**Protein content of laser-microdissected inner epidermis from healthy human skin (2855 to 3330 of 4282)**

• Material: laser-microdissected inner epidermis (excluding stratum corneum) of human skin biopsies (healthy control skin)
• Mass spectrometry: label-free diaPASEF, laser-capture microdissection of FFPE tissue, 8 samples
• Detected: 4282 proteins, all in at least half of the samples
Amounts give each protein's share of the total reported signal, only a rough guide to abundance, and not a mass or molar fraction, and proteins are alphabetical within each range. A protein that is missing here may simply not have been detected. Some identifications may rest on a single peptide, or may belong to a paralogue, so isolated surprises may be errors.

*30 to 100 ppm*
gene_name,accession,name
AAAS,Q9NRG9,Aladin
ABHD11,Q8NFV4,sn-1-specific diacylglycerol lipase ABHD11
ABHD16A,O95870,Phosphatidylserine lipase ABHD16A
ACOX3,O15254,Peroxisomal acyl-coenzyme A oxidase 3
ACSF3,Q4G176,"Malonate--CoA ligase ACSF3, mitochondrial"
ACSS1,Q9NUB1,"Acetyl-coenzyme A synthetase 2-like, mitochondrial"
AGPS,O00116,"Alkyldihydroxyacetonephosphate synthase, peroxisomal"
AHCYL2,Q96HN2,Adenosylhomocysteinase 3
ANKRD13A,Q8IZ07,Ankyrin repeat domain-containing protein 13A
ANO6,Q4KMQ2,Anoctamin-6
ANPEP,P15144,Aminopeptidase N
AP3M1,Q9Y2T2,AP-3 complex subunit mu-1
ARFGEF1,Q9Y6D6,Brefeldin A-inhibited guanine nucleotide-exchange protein 1
ARHGEF10L,Q9HCE6,Rho guanine nucleotide exchange factor 10-like protein
ARHGEF37,A1IGU5,Rho guanine nucleotide exchange factor 37
ARID1A,O14497,AT-rich interactive domain-containing protein 1A
ARID1B,Q8NFD5,AT-rich interactive domain-containing protein 1B
ARIH1,Q9Y4X5,E3 ubiquitin-protein ligase ARIH1
ATAD1,Q8NBU5,Outer mitochondrial transmembrane helix translocase
ATG2B,Q96BY7,Autophagy-related protein 2 homolog B
ATL2,Q8NHH9,Atlastin-2
ATP5IF1,Q9UII2,"ATPase inhibitor, mitochondrial"
ATP5MK,Q96IX5,"ATP synthase F(0) complex subunit k, mitochondrial"
ATP6V1C1,P21283,V-type proton ATPase subunit C 1
ATXN10,Q9UBB4,Ataxin-10
BABAM1,Q9NWV8,BRISC and BRCA1-A complex member 1
BAIAP2L1,Q9UHR4,BAR/IMD domain-containing adapter protein 2-like 1
BCCIP,Q9P287,BRCA2 and CDKN1A-interacting protein
BCKDHB,P21953,"2-oxoisovalerate dehydrogenase subunit beta, mitochondrial"
BCS1L,Q9Y276,Mitochondrial chaperone BCS1
BORCS5,Q969J3,BLOC-1-related complex subunit 5
BPHL,Q86WA6,Serine hydrolase BPHL
CARD18,P57730,Caspase recruitment domain-containing protein 18
CASK,O14936,Peripheral plasma membrane protein CASK
CASP7,P55210,Caspase-7
CASZ1,Q86V15,Zinc finger protein castor homolog 1
CBX1,P83916,Chromobox protein homolog 1
CCDC93,Q567U6,Coiled-coil domain-containing protein 93
CD47,Q08722,Leukocyte surface antigen CD47
CDCP1,Q9H5V8,CUB domain-containing protein 1
CELSR2,Q9HCU4,Cadherin EGF LAG seven-pass G-type receptor 2
CFD,P00746,Complement factor D
CHMP1A,Q9HD42,Charged multivesicular body protein 1a
CIAO1,O76071,Probable cytosolic iron-sulfur protein assembly protein CIAO1
CLASP1,Q7Z460,CLIP-associating protein 1
CLASP2,O75122,CLIP-associating protein 2
CLPTM1,O96005,Putative lipid scramblase CLPTM1
CLU,P10909,Clusterin
COA3,Q9Y2R0,"Cytochrome c oxidase assembly factor 3 homolog, mitochondrial"
COG1,Q8WTW3,Conserved oligomeric Golgi complex subunit 1
COG7,P83436,Conserved oligomeric Golgi complex subunit 7
COQ5,Q5HYK3,"2-methoxy-6-polyprenyl-1,4-benzoquinol methylase, mitochondrial"
CPSF2,Q9P2I0,Cleavage and polyadenylation specificity factor subunit 2
CROCC,Q5TZA2,Rootletin
CRYBG2,Q8N1P7,Beta/gamma crystallin domain-containing protein 2
CTDP1,Q9Y5B0,RNA polymerase II subunit A C-terminal domain phosphatase
CUTC,Q9NTM9,Copper homeostasis protein cutC homolog
CYTH2,Q99418,Cytohesin-2
DAG1,Q14118,Dystroglycan 1
DAP,P51397,Death-associated protein 1
DCTD,P32321,Deoxycytidylate deaminase
DCTPP1,Q9H773,dCTP pyrophosphatase 1
DDX56,Q9NY93,Probable ATP-dependent RNA helicase DDX56
DDX60,Q8IY21,Probable ATP-dependent RNA helicase DDX60
DHODH,Q02127,"Dihydroorotate dehydrogenase (quinone), mitochondrial"
DHX38,Q92620,Pre-mRNA-splicing factor ATP-dependent RNA helicase PRP16
DNAJB4,Q9UDY4,DnaJ homolog subfamily B member 4
DNAJC13,O75165,DnaJ homolog subfamily C member 13
DNMBP,Q6XZF7,Dynamin-binding protein
DOCK6,Q96HP0,Dedicator of cytokinesis protein 6
DOHH,Q9BU89,Deoxyhypusine hydroxylase
DTD1,Q8TEA8,D-aminoacyl-tRNA deacylase 1
EDC3,Q96F86,Enhancer of mRNA-decapping protein 3
EFL1,Q7Z2Z2,Elongation factor-like GTPase 1
EGLN1,Q9GZT9,Egl nine homolog 1
EI24,O14681,Etoposide-induced protein 2.4 homolog
EIF2D,P41214,Eukaryotic translation initiation factor 2D
ELP3,Q9H9T3,Elongator complex protein 3
EMC2,Q15006,ER membrane protein complex subunit 2
EMC7,Q9NPA0,Endoplasmic reticulum membrane protein complex subunit 7
EPB41L2,O43491,Band 4.1-like protein 2
ERCC2,P18074,General transcription and DNA repair factor IIH helicase subunit XPD
EXOSC5,Q9NQT4,Exosome complex component RRP46
FAH,P16930,Fumarylacetoacetase
FECH,P22830,"Ferrochelatase, mitochondrial"
FHIP1A,Q05DH4,FHF complex subunit HOOK-interacting protein 1A
FHIP2A,Q5W0V3,FHF complex subunit HOOK interacting protein 2A
FUCA1,P04066,Tissue alpha-L-fucosidase
GGA1,Q9UJY5,ADP-ribosylation factor-binding protein GGA1
GLB1,P16278,Beta-galactosidase
GLRX,P35754,Glutaredoxin-1
GNS,P15586,N-acetylglucosamine-6-sulfatase
GOLGA7,Q7Z5G4,Golgin subfamily A member 7
GOLPH3,Q9H4A6,Golgi phosphoprotein 3
GSKIP,Q9P0R6,GSK3B-interacting protein
GTF3C3,Q9Y5Q9,General transcription factor 3C polypeptide 3
GYG1,P46976,Glycogenin-1
HDAC6,Q9UBN7,Protein deacetylase HDAC6
HDDC2,Q7Z4H3,5'-deoxynucleotidase HDDC2
HDGFL2,Q7Z4V5,Hepatoma-derived growth factor-related protein 2
HEATR1,Q9H583,HEAT repeat-containing protein 1
HECTD3,Q5T447,E3 ubiquitin-protein ligase HECTD3
HIKESHI,Q53FT3,Protein Hikeshi
HM13,Q8TCT9,Signal peptide peptidase
HNRNPLL,Q8WVV9,Heterogeneous nuclear ribonucleoprotein L-like
IER3IP1,Q9Y5U9,Immediate early response 3-interacting protein 1
IFFO2,Q5TF58,Intermediate filament family orphan 2
IFT27,Q9BW83,Intraflagellar transport protein 27 homolog
IGKV3-20,P01619,Immunoglobulin kappa variable 3-20
IMPACT,Q9P2X3,Protein IMPACT
JPT1,Q9UK76,Jupiter microtubule associated homolog 1
KDM3B,Q7LBC6,Lysine-specific demethylase 3B
KIFBP,Q96EK5,KIF-binding protein
LAMA5,O15230,Laminin subunit alpha-5
LIG1,P18858,DNA ligase 1
LLGL1,Q15334,Lethal(2) giant larvae protein homolog 1
LPCAT2,Q7L5N7,Lysophosphatidylcholine acyltransferase 2
LSM7,Q9UK45,U6 snRNA-associated Sm-like protein LSm7
LSP1,P33241,Lymphocyte-specific protein 1
LYZ,P61626,Lysozyme C
LZIC,Q8WZA0,Protein LZIC
MAP1B,P46821,Microtubule-associated protein 1B
MAP2K3,P46734,Dual specificity mitogen-activated protein kinase kinase 3
MAP2K4,P45985,Dual specificity mitogen-activated protein kinase kinase 4
MAP3K6,O95382,Mitogen-activated protein kinase kinase kinase 6
MCEE,Q96PE7,"Methylmalonyl-CoA epimerase, mitochondrial"
MEAK7,Q6P9B6,MTOR-associated protein MEAK7
MFAP1,P55081,Microfibrillar-associated protein 1
MGST3,O14880,"Glutathione S-transferase 3, mitochondrial"
MIA3,Q5JRA6,Transport and Golgi organization protein 1 homolog
MPP7,Q5T2T1,MAGUK p55 subfamily member 7
MPRIP,Q6WCQ1,Myosin phosphatase Rho-interacting protein
MRPL11,Q9Y3B7,Large ribosomal subunit protein uL11m
MRPL22,Q9NWU5,Large ribosomal subunit protein uL22m
MRPL23,Q16540,Large ribosomal subunit protein uL23m
MRPL24,Q96A35,Large ribosomal subunit protein uL24m
MRPL39,Q9NYK5,Large ribosomal subunit protein mL39
MRPL4,Q9BYD3,Large ribosomal subunit protein uL4m
MRPS10,P82664,Small ribosomal subunit protein uS10m
MRPS25,P82663,Small ribosomal subunit protein mS25
MRPS27,Q92552,Small ribosomal subunit protein mS27
MRPS31,Q92665,Small ribosomal subunit protein mS31
MRPS7,Q9Y2R9,Small ribosomal subunit protein uS7m
MSH2,P43246,DNA mismatch repair protein Msh2
MSRA,Q9UJ68,Mitochondrial peptide methionine sulfoxide reductase
MTM1,Q13496,Myotubularin
MTMR1,Q13613,Phosphatidylinositol-3-phosphate phosphatase MTMR1
MTX1,Q13505,Metaxin-1
MYADM,Q96S97,Myeloid-associated differentiation marker
NCBP1,Q09161,Nuclear cap-binding protein subunit 1
NCBP2,P52298,Nuclear cap-binding protein subunit 2
NDUFAB1,O14561,"Acyl carrier protein, mitochondrial"
NDUFB7,P17568,NADH dehydrogenase [ubiquinone] 1 beta subcomplex subunit 7
NID1,P14543,Nidogen-1
NISCH,Q9Y2I1,Nischarin
NMRAL1,Q9HBL8,NmrA-like family domain-containing protein 1
NT5C2,P49902,Cytosolic purine 5'-nucleotidase
OGT,O15294,UDP-N-acetylglucosamine--peptide N-acetylglucosaminyltransferase 110 kDa subunit
OSGEP,Q9NPF4,tRNA N6-adenosine threonylcarbamoyltransferase
OTUD6B,Q8N6M0,Deubiquitinase OTUD6B
OXR1,Q8N573,Oxidation resistance protein 1
PAK4,O96013,Serine/threonine-protein kinase PAK 4
PAPOLA,P51003,Poly(A) polymerase alpha
PCDH1,Q08174,Protocadherin-1
PDCL3,Q9H2J4,Phosducin-like protein 3
PDK3,Q15120,"[Pyruvate dehydrogenase (acetyl-transferring)] kinase isozyme 3, mitochondrial"
PDS5B,Q9NTI5,Sister chromatid cohesion protein PDS5 homolog B
PDXDC1,Q6P996,Pyridoxal-dependent decarboxylase domain-containing protein 1
PEX11B,O96011,Peroxisomal membrane protein 11B
PFKFB2,O60825,"6-phosphofructo-2-kinase/fructose-2,6-bisphosphatase 2"
PLA2G4E,Q3MJ16,Cytosolic phospholipase A2 epsilon
PLCG1,P19174,"1-phosphatidylinositol 4,5-bisphosphate phosphodiesterase gamma-1"
POFUT1,Q9H488,GDP-fucose protein O-fucosyltransferase 1
POLR2L,P62875,"DNA-directed RNA polymerases I, II, and III subunit RPABC5"
PPP4R3A,Q6IN85,Serine/threonine-protein phosphatase 4 regulatory subunit 3A
PPP5C,P53041,Serine/threonine-protein phosphatase 5
PRKD2,Q9BZL6,Serine/threonine-protein kinase D2
PRPSAP1,Q14558,Phosphoribosyl pyrophosphate synthase-associated protein 1
PSAP,P07602,Prosaposin
PTGR3,Q8N4Q0,Prostaglandin reductase 3
PTPN3,P26045,Tyrosine-protein phosphatase non-receptor type 3
PTPN6,P29350,Tyrosine-protein phosphatase non-receptor type 6
PYCR3,Q53H96,Pyrroline-5-carboxylate reductase 3
RAB3GAP1,Q15042,Rab3 GTPase-activating protein catalytic subunit
RALGAPB,Q86X10,Ral GTPase-activating protein subunit beta
RANBP10,Q6VN20,Ran-binding protein 10
RBM17,Q96I25,Splicing factor 45
RBM27,Q9P2N5,RNA-binding protein 27
RFC5,P40937,Replication factor C subunit 5
RNF20,Q5VTR2,E3 ubiquitin-protein ligase BRE1A
RNF213,Q63HN8,E3 ubiquitin-protein ligase RNF213
RNPS1,Q15287,RNA-binding protein with serine-rich domain 1
ROCK1,Q13464,Rho-associated protein kinase 1
RP2,O75695,Protein XRP2
RPRD1A,Q96P16,Regulation of nuclear pre-mRNA domain-containing protein 1A
RXRA,P19793,Retinoic acid receptor RXR-alpha
SCPEP1,Q9HB40,Retinoid-inducible serine carboxypeptidase
SEC11C,Q9BY50,Signal peptidase complex catalytic subunit SEC11C
SH3KBP1,Q96B97,SH3 domain-containing kinase-binding protein 1
SH3RF2,Q8TEC5,E3 ubiquitin-protein ligase SH3RF2
SIRT2,Q8IXJ6,NAD-dependent protein deacetylase sirtuin-2
SLC27A3,Q5K4L6,Long-chain fatty acid transport protein 3
SLC3A2,P08195,Amino acid transporter heavy chain SLC3A2
SLC44A2,Q8IWA5,Choline transporter-like protein 2
SLC67A1,Q96BI1,Solute carrier family 67 member A1
SMPD4,Q9NXE4,Sphingomyelin phosphodiesterase 4
SRC,P12931,Proto-oncogene tyrosine-protein kinase Src
SRGAP2,O75044,SLIT-ROBO Rho GTPase-activating protein 2
STAG2,Q8N3U4,Cohesin subunit SA-2
STAT5A,P42229,Signal transducer and activator of transcription 5A
STAU1,O95793,Double-stranded RNA-binding protein Staufen homolog 1
STK4,Q13043,Serine/threonine-protein kinase 4
SUPV3L1,Q8IYB8,"ATP-dependent RNA helicase SUPV3L1, mitochondrial"
SURF6,O75683,Surfeit locus protein 6
SYAP1,Q96A49,Synapse-associated protein 1
SYMPK,Q92797,Symplekin
TAB1,Q15750,TGF-beta-activated kinase 1 and MAP3K7-binding protein 1
TBRG4,Q969Z0,FAST kinase domain-containing protein 4
THOC1,Q96FV9,THO complex subunit 1
THOC6,Q86W42,THO complex subunit 6
THUMPD3,Q9BV44,tRNA (guanine(6)-N(2))-methyltransferase THUMP3
THYN1,Q9P016,Thymocyte nuclear protein 1
TIMM50,Q3ZCQ8,Mitochondrial import inner membrane translocase subunit TIM50
TMEM106B,Q9NUM4,Transmembrane protein 106B
TPM1,P09493,Tropomyosin alpha-1 chain
TPMT,P51580,Thiopurine S-methyltransferase
TRAPPC5,Q8IUR0,Trafficking protein particle complex subunit 5
TRMT1,Q9NXH9,tRNA (guanine(26)-N(2))-dimethyltransferase
TRMT112,Q9UI30,Multifunctional methyltransferase subunit TRM112-like protein
TSC22D4,Q9Y3Q8,TSC22 domain family protein 4
TUBGCP2,Q9BSJ2,Gamma-tubulin complex component 2
TXNDC9,O14530,Thioredoxin domain-containing protein 9
UBE2R2,Q712K3,Ubiquitin-conjugating enzyme E2 R2
UBL4A,P11441,Ubiquitin-like protein 4A
UEVLD,Q8IX04,Ubiquitin-conjugating enzyme E2 variant 3
UPF2,Q9HAU5,Regulator of nonsense transcripts 2
USP4,Q13107,Ubiquitin carboxyl-terminal hydrolase 4
USP8,P40818,Ubiquitin carboxyl-terminal hydrolase 8
UTP18,Q9Y5J1,U3 small nucleolar RNA-associated protein 18 homolog
VAMP2,P63027,Vesicle-associated membrane protein 2
VAMP7,P51809,Vesicle-associated membrane protein 7
VPS18,Q9P253,Vacuolar protein sorting-associated protein 18 homolog
VPS35L,Q7Z3J2,VPS35 endosomal protein-sorting factor-like
WDR46,O15213,WD repeat-containing protein 46
WDR70,Q9NW82,WD repeat-containing protein 70
WDR81,Q562E7,WD repeat-containing protein 81
YAP1,P46937,Transcriptional coactivator YAP1
YTHDC2,Q9H6S0,3'-5' RNA helicase YTHDC2
YTHDF3,Q7Z739,YTH domain-containing family protein 3
YY1,P25490,Transcriptional repressor protein YY1
ZC2HC1A,Q96GY0,Zinc finger C2HC domain-containing protein 1A
ZC3H4,Q9UPT8,Zinc finger CCCH domain-containing protein 4
ZPR1,O75312,Zinc finger protein ZPR1
ZRANB2,O95218,Zinc finger Ran-binding domain-containing protein 2

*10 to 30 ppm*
symbol,accession,protein_name
AAMP,Q13685,Angio-associated migratory cell protein
ACSF2,Q96CM8,"Medium-chain acyl-CoA ligase ACSF2, mitochondrial"
AGFG2,O95081,Arf-GAP domain and FG repeat-containing protein 2
AKAP8,O43823,A-kinase anchor protein 8
AKR1B10,O60218,Aldo-keto reductase family 1 member B10
ALG1,Q9BT22,Chitobiosyldiphosphodolichol beta-mannosyltransferase
ALS2CL,Q60I27,ALS2 C-terminal-like protein
AMBP,P02760,Protein AMBP
AMPD3,Q01432,AMP deaminase 3
AP5S1,Q9NUS5,AP-5 complex subunit sigma-1
APOO,Q9BUR5,MICOS complex subunit MIC26
ARFGAP1,Q8N6T3,ADP-ribosylation factor GTPase-activating protein 1
ARL2,P36404,ADP-ribosylation factor-like protein 2
ARPIN,Q7Z6K5,Arpin
ATP5MJ,P56378,"ATP synthase F(0) complex subunit j, mitochondrial"
ATP6AP2,O75787,Renin receptor
BAZ1B,Q9UIG0,Tyrosine-protein kinase BAZ1B
BCKDK,O14874,Branched-chain alpha-ketoacid dehydrogenase kinase
BCR,P11274,Breakpoint cluster region protein
BOLA1,Q9Y3E2,BolA-like protein 1
BORCS6,Q96GS4,BLOC-1-related complex subunit 6
BPNT2,Q9NX62,"Golgi-resident adenosine 3',5'-bisphosphate 3'-phosphatase"
BRI3BP,Q8WY22,BRI3-binding protein
BYSL,Q13895,Bystin
CBX5,P45973,Chromobox protein homolog 5
CCNK,O75909,Cyclin-K
CD55,P08174,Complement decay-accelerating factor
CDC73,Q6P1J9,Parafibromin
CDKN2C,P42773,Cyclin-dependent kinase 4 inhibitor C
CEBPZ,Q03701,CCAAT/enhancer-binding protein zeta
CERT1,Q9Y5P4,Ceramide transfer protein
CFH,P08603,Complement factor H
CMTR1,Q8N1G2,Cap-specific mRNA (nucleoside-2'-O-)-methyltransferase 1
CNOT10,Q9H9A5,CCR4-NOT transcription complex subunit 10
CNOT11,Q9UKZ1,CCR4-NOT transcription complex subunit 11
COBL,O75128,Protein cordon-bleu
COL6A5,A8TX70,Collagen alpha-5(VI) chain
COMMD10,Q9Y6G5,COMM domain-containing protein 10
COMMD3,Q9UBI1,COMM domain-containing protein 3
COQ6,Q9Y2Z9,"Ubiquinone biosynthesis monooxygenase COQ6, mitochondrial"
COTL1,Q14019,Coactosin-like protein
CRABP1,P29762,Cellular retinoic acid-binding protein 1
CRYZL1,O95825,Quinone oxidoreductase-like protein 1
CTPS1,P17812,CTP synthase 1
CWF19L1,Q69YN2,CWF19-like protein 1
DCAF1,Q9Y4B6,DDB1- and CUL4-associated factor 1
DCK,P27707,Deoxycytidine kinase
DDX3Y,O15523,ATP-dependent RNA helicase DDX3Y
DDX47,Q9H0S4,Probable ATP-dependent RNA helicase DDX47
DENND10,Q8TCE6,DENN domain-containing protein 10
DHRS7B,Q6IAN0,Dehydrogenase/reductase SDR family member 7B
DIAPH2,O60879,Protein diaphanous homolog 2
DLGAP4,Q9Y2H0,Disks large-associated protein 4
DNAJC19,Q96DA6,Mitochondrial import inner membrane translocase subunit TIM14
DOCK1,Q14185,Dedicator of cytokinesis protein 1
DOCK7,Q96N67,Dedicator of cytokinesis protein 7
EHD3,Q9NZN3,EH domain-containing protein 3
ELAC2,Q9BQ52,Zinc phosphodiesterase ELAC protein 2
EML3,Q32P44,Echinoderm microtubule-associated protein-like 3
EPB41L3,Q9Y2J2,Band 4.1-like protein 3
EPN1,Q9Y6I3,Epsin-1
EPN2,O95208,Epsin-2
EXOSC2,Q13868,Exosome complex component RRP4
FERMT2,Q96AC1,Fermitin family homolog 2
FGFBP1,Q14512,Fibroblast growth factor-binding protein 1
FYTTD1,Q96QD9,UAP56-interacting factor
GABPA,Q06546,GA-binding protein alpha chain
GATA3,P23771,Trans-acting T-cell-specific transcription factor GATA-3
GATD1,Q8NB37,Glutamine amidotransferase-like class 1 domain-containing protein 1
GLS,O94925,"Glutaminase kidney isoform, mitochondrial"
GNPDA2,Q8TDQ7,Glucosamine-6-phosphate deaminase 2
GPA33,Q99795,Cell surface A33 antigen
GPKOW,Q92917,G-patch domain and KOW motifs-containing protein
GPT,P24298,Alanine aminotransferase 1
GTF2A2,P52657,Transcription initiation factor IIA subunit 2
HGH1,Q9BTY7,Protein HGH1 homolog
HIP1,O00291,Huntingtin-interacting protein 1
HK2,P52789,Hexokinase-2
HPCAL1,P37235,Hippocalcin-like protein 1
HYPK,Q9NX55,Huntingtin-interacting protein K
IGSF3,O75054,Immunoglobulin superfamily member 3
IKBKB,O14920,Inhibitor of nuclear factor kappa-B kinase subunit beta
ISY1,Q9ULR0,Pre-mRNA-splicing factor ISY1 homolog
KCTD15,Q96SI1,BTB/POZ domain-containing protein KCTD15
KRI1,Q8N9T8,Protein KRI1 homolog
L2HGDH,Q9H9P8,"L-2-hydroxyglutarate dehydrogenase, mitochondrial"
LAMTOR5,O43504,Ragulator complex protein LAMTOR5
LGALS8,O00214,Galectin-8
LRP1,Q07954,Prolow-density lipoprotein receptor-related protein 1
M6PR,P20645,Cation-dependent mannose-6-phosphate receptor
MAPKAPK2,P49137,MAP kinase-activated protein kinase 2
MARCHF5,Q9NX47,E3 ubiquitin-protein ligase MARCHF5
MARVELD2,Q8N4S9,MARVEL domain-containing protein 2
MCMBP,Q9BTE3,Mini-chromosome maintenance complex-binding protein
MDP1,Q86V88,Magnesium-dependent phosphatase 1
METTL3,Q86U44,N(6)-adenosine-methyltransferase catalytic subunit METTL3
MGLL,Q99685,Monoglyceride lipase
MIA2,Q96PC5,Melanoma inhibitory activity protein 2
MIPEP,Q99797,Mitochondrial intermediate peptidase
MIX23,Q4VC31,Protein MIX23
MMAA,Q8IVH4,"Methylmalonic aciduria type A protein, mitochondrial"
MOCS3,O95396,Adenylyltransferase and sulfurtransferase MOCS3
MPI,P34949,Mannose-6-phosphate isomerase
MRC2,Q9UBG0,C-type mannose receptor 2
MRPL15,Q9P015,Large ribosomal subunit protein uL15m
MRPL38,Q96DV4,Large ribosomal subunit protein mL38
MRPL40,Q9NQ50,Large ribosomal subunit protein mL40
MRPL47,Q9HD33,Large ribosomal subunit protein uL29m
MRPS11,P82912,Small ribosomal subunit protein uS11m
MSH3,P20585,DNA mismatch repair protein Msh3
MTA3,Q9BTC8,Metastasis-associated protein MTA3
MYD88,Q99836,Myeloid differentiation primary response protein MyD88
MYDGF,Q969H8,Myeloid-derived growth factor
MYO19,Q96H55,Unconventional myosin-XIX
NAB2,Q15742,NGFI-A-binding protein 2
NBAS,A2RRP1,NBAS subunit of NRZ tethering complex
NCDN,Q9UBB6,Neurochondrin
NDUFAF3,Q9BU61,NADH dehydrogenase [ubiquinone] 1 alpha subcomplex assembly factor 3
NFS1,Q9Y697,Cysteine desulfurase
NHSL1,Q5SYE7,NHS-like protein 1
NIPBL,Q6KC79,Nipped-B-like protein
NMD3,Q96D46,60S ribosomal export protein NMD3
NOP10,Q9NPE3,H/ACA ribonucleoprotein complex subunit 3
NRBP1,Q9UHY1,Nuclear receptor-binding protein
NUDT16L1,Q9BRJ7,Tudor-interacting repair regulator protein
NXF1,Q9UBU9,Nuclear RNA export factor 1
OCRL,Q01968,Inositol polyphosphate 5-phosphatase OCRL
OLFML1,Q6UWY5,Olfactomedin-like protein 1
OSBPL6,Q9BZF3,Oxysterol-binding protein-related protein 6
OVCA2,Q8WZ82,Esterase OVCA2
PANK4,Q9NVE7,4'-phosphopantetheine phosphatase
PDLIM7,Q9NR12,PDZ and LIM domain protein 7
PDP1,Q9P0J1,"[Pyruvate dehydrogenase [acetyl-transferring]]-phosphatase 1, mitochondrial"
PIK3C3,Q8NEB9,Phosphatidylinositol 3-kinase catalytic subunit type 3
PLEKHF2,Q9H8W4,Pleckstrin homology domain-containing family F member 2
PLSCR3,Q9NRY6,Phospholipid scramblase 3
PLXNA1,Q9UIW2,Plexin-A1
PNKP,Q96T60,Bifunctional polynucleotide phosphatase/kinase
PPP1R12C,Q9BZL4,Protein phosphatase 1 regulatory subunit 12C
PPP1R8,Q12972,Nuclear inhibitor of protein phosphatase 1
PPP4R1,Q8TF05,Serine/threonine-protein phosphatase 4 regulatory subunit 1
PPWD1,Q96BP3,Peptidylprolyl isomerase domain and WD repeat-containing protein 1
PRAF2,O60831,PRA1 family protein 2
PRKAB1,Q9Y478,5'-AMP-activated protein kinase subunit beta-1
PRPF38A,Q8NAV1,Pre-mRNA-splicing factor 38A
PRPF38B,Q5VTL8,Pre-mRNA-splicing factor 38B
PRPS1,P60891,Ribose-phosphate pyrophosphokinase 1
PSMG1,O95456,Proteasome assembly chaperone 1
PTGDS,P41222,Prostaglandin-H2 D-isomerase
PTGES2,Q9H7Z7,Prostaglandin E synthase 2
PTK2,Q05397,Focal adhesion kinase 1
PTPRS,Q13332,Receptor-type tyrosine-protein phosphatase S
PWP1,Q13610,Periodic tryptophan protein 1 homolog
PWP2,Q15269,Periodic tryptophan protein 2 homolog
RAB12,Q6IQ22,Ras-related protein Rab-12
RAB8B,Q92930,Ras-related protein Rab-8B
RAD54L2,Q9Y4B4,Helicase ARIP4
RAF1,P04049,RAF proto-oncogene serine/threonine-protein kinase
RASA1,P20936,Ras GTPase-activating protein 1
RBCK1,Q9BYM8,RanBP-type and C3HC4-type zinc finger-containing protein 1
RBM10,P98175,RNA-binding protein 10
RBM15,Q96T37,RNA-binding protein 15
RCOR1,Q9UKL0,REST corepressor 1
RFC4,P35249,Replication factor C subunit 4
RIOX1,Q9H6W3,Ribosomal oxygenase 1
RNMT,O43148,mRNA cap guanine-N(7) methyltransferase
RPS6KB1,P23443,Ribosomal protein S6 kinase beta-1
RPS6KB2,Q9UBS0,Ribosomal protein S6 kinase beta-2
RPTOR,Q8N122,Regulatory-associated protein of mTOR
RRM1,P23921,Ribonucleoside-diphosphate reductase large subunit
RUFY2,Q8WXA3,RUN and FYVE domain-containing protein 2
RWDD1,Q9H446,RWD domain-containing protein 1
SCFD2,Q8WU76,Sec1 family domain-containing protein 2
SCO2,O43819,"Protein SCO2 homolog, mitochondrial"
SCYL2,Q6P3W7,SCY1-like protein 2
SDR9C7,Q8NEX9,Short-chain dehydrogenase/reductase family 9C member 7
SELENOF,O60613,Selenoprotein F
SERPINB13,Q9UIV8,Serpin B13
SETD3,Q86TU7,Actin-histidine N-methyltransferase
SETMAR,Q53H47,Histone-lysine N-methyltransferase SETMAR
SH3PXD2B,A1X283,SH3 and PX domain-containing protein 2B
SIGMAR1,Q99720,Sigma non-opioid intracellular receptor 1
SLC25A10,Q9UBX3,Mitochondrial dicarboxylate carrier
SLC30A1,Q9Y6M5,Proton-coupled zinc antiporter SLC30A1
SNX21,Q969T3,Sorting nexin-21
SP100,P23497,Nuclear autoantigen Sp-100
SPG21,Q9NZD8,Maspardin
SPON1,Q9HCB6,Spondin-1
STX5,Q13190,Syntaxin-5
STX6,O43752,Syntaxin-6
STX8,Q9UNK0,Syntaxin-8
SYNRG,Q9UMZ2,Synergin gamma
TARS2,Q9BW92,"Threonine--tRNA ligase, mitochondrial"
TATDN1,Q6P1N9,Deoxyribonuclease TATDN1
TEX10,Q9NXF1,Testis-expressed protein 10
TIMM29,Q9BSF4,Mitochondrial import inner membrane translocase subunit Tim29
TLE3,Q04726,Transducin-like enhancer protein 3
TMED3,Q9Y3Q3,Transmembrane emp24 domain-containing protein 3
TMEM30A,Q9NV96,Cell cycle control protein 50A
TRAPPC9,Q96Q05,Trafficking protein particle complex subunit 9
TRIM47,Q96LD4,E3 ubiquitin-protein ligase TRIM47
TRIOBP,Q9H2D6,TRIO and F-actin-binding protein
TRIP11,Q15643,Thyroid receptor-interacting protein 11
TRMT61A,Q96FX7,tRNA (adenine(58)-N(1))-methyltransferase catalytic subunit TRMT61A
TTC19,Q6DKK2,"Tetratricopeptide repeat protein 19, mitochondrial"
TTC39C,Q8N584,Tetratricopeptide repeat protein 39C
UBAC1,Q9BSL1,Ubiquitin-associated domain-containing protein 1
UBQLN2,Q9UHD9,Ubiquilin-2
UBR5,O95071,E3 ubiquitin-protein ligase UBR5
UBXN7,O94888,UBX domain-containing protein 7
USP17L3,A6NCW0,Ubiquitin carboxyl-terminal hydrolase 17-like protein 3
UTP14A,Q9BVJ6,U3 small nucleolar RNA-associated protein 14 homolog A
VIPAS39,Q9H9C1,Spermatogenesis-defective protein 39 homolog
VPS33B,Q9H267,Vacuolar protein sorting-associated protein 33B
WDR45,Q9Y484,WD repeat domain phosphoinositide-interacting protein 4
WTAP,Q15007,Pre-mRNA-splicing regulator WTAP
ZC3H18,Q86VM9,Zinc finger CCCH domain-containing protein 18
ZC3HC1,Q86WB0,Zinc finger C3HC-type protein 1
ZFYVE19,Q96K21,Abscission/NoCut checkpoint regulator
ZMPSTE24,O75844,CAAX prenyl protease 1 homolog
ZNF326,Q5BKZ1,DBIRD complex subunit ZNF326
ZNRD2,O60232,Protein ZNRD2